## CAR 16:1;O

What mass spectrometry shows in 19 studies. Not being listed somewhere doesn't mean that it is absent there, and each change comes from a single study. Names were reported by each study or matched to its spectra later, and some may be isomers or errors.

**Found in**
• liver (Mus musculus) | 5 studies
• blood plasma (Homo sapiens) | 3 studies
• blood serum (Rattus norvegicus) | 2 studies
• embryo (Caenorhabditis elegans) | 1 study
• blood serum (Homo sapiens) | 1 study
• epididymal adipose tissue (Mus musculus) | 1 study
• cerebral cortex (Mus musculus) | 1 study
• skeletal muscle (Mus musculus) | 1 study
• lung (Mus musculus) | 1 study
• small intestine (Mus musculus) | 1 study
• kidney (Mus musculus) | 1 study
• liver tumor (Mus musculus) | 1 study
• blood plasma (Mus musculus) | 1 study
• blood serum (Mus musculus) | 1 study
• feces (Mus musculus) | 1 study
• blood plasma (Rattus norvegicus) | 1 study

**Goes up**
• immediately after 90-minute run vs before run, in plasma of young adult volunteers: 1.5x (n=19)
• 60 min after 90-minute run vs before run, in plasma of young adult volunteers: 1.7x (n=19)
• immediately after race walk vs before race walk, in serum of male student race-walking athletes: 2.5x (n=19)
• low-fiber purified diet vs chow, both with anti-PD-1, in serum of female C57BL/6J mice bearing subcutaneous tumors: 1.6x (n=8)
• grain-based chow vs low-fiber purified diet, both with anti-PD-1, in feces of female C57BL/6J mice bearing subcutaneous tumors: 2.5x (n=6)
• aged (112 weeks) vs young (8 weeks), in liver of male C57BL/6J mice: 2x (n=5)